# Fatty acids and bile acids in cecal contents of high-fat-fed 129S1 male mice

Male 129S1 mice, resistant to diet-induced metabolic syndrome, were fed a diet with 60% of calories from fat for 12 weeks, and cecal contents were collected after a short fast. The cecum holds a dense bacterial community that deconjugates and transforms host bile acids. Fatty acids and bile acids were measured by reversed-phase chromatography with negative-mode mass spectrometry.

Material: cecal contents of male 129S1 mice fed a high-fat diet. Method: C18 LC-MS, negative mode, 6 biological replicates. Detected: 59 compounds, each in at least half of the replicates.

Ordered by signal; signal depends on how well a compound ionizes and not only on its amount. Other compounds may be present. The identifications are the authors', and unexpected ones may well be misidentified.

| rank | name |
| --- | --- |
| 1 | Tauromuricholic acid |
| 2 | Taurocholic acid |
| 3 | Oleic acid |
| 4 | Deoxycholic acid |
| 5 | Linoleic acid |
| 6 | Taurodeoxycholic acid |
| 7 | alpha-Muricholic acid |
| 8 | Palmitic acid |
| 9 | Tauroursodeoxycholic acid |
| 10 | Palmitoleic acid |
| 11 | Taurochenodeoxycholic acid |
| 12 | Stearic acid |
| 13 | Arachidonic acid |
| 14 | 2-Hydroxyhexadecanoic acid |
| 15 | alpha-Linolenic acid |
| 16 | Eicosenoic acid |
| 17 | Eicosatrienoic acid |
| 18 | Eicosadienoic acid |
| 19 | 2-Hydroxystearic acid |
| 20 | Docosahexaenoic acid |
| 21 | Lauric acid |
| 22 | Indoleacetic acid |
| 23 | Adrenic acid |
| 24 | 3-Hydroxyhexanoic acid |
| 25 | Phenyllactic acid |
| 26 | Azelaic acid |
| 27 | 13-Docosenoic acid |
| 28 | Myristic acid |
| 29 | Arachidic acid |
| 30 | Docosapentaenoic acid |
| 31 | Capric acid |
| 32 | 12-HETE |
| 33 | 3-Hydroxyoctanoic acid |
| 34 | Glucose |
| 35 | Taurolithocholic acid |
| 36 | Heptadecanoic acid |
| 37 | Pentadecanoic acid |
| 38 | 13-HODE |
| 39 | Eicosapentaenoic acid |
| 40 | Nonadecanoic acid |
| 41 | 16-Hydroxypalmitic acid |
| 42 | Tridecanoic acid |
| 43 | 2-Hydroxyoleic acid |
| 44 | 15-HETE |
| 45 | Hexadecanedioic acid |
| 46 | Dodecanedioic acid |
| 47 | Undecanedioic acid |
| 48 | Sebacic acid |
| 49 | Tetradecanedioic acid |
| 50 | 4-Hydroxyphenylacetic acid |
| 51 | 17-Methylstearic acid |
| 52 | Myristoleic acid |
| 53 | Palmitoylethanolamide |
| 54 | N-Acetyltyrosine |
| 55 | N-Formylmethionine |
| 56 | 12,13-DiHOME |
| 57 | Eicosanedioic acid |
| 58 | 3-Methyladipic acid |
| 59 | 3-Hydroxydecanoic acid |

Tauromuricholic acid, a taurine-conjugated primary bile acid typical of mice, dominates. Taurocholic acid, oleic acid and the bacterial secondary bile acid deoxycholic acid follow.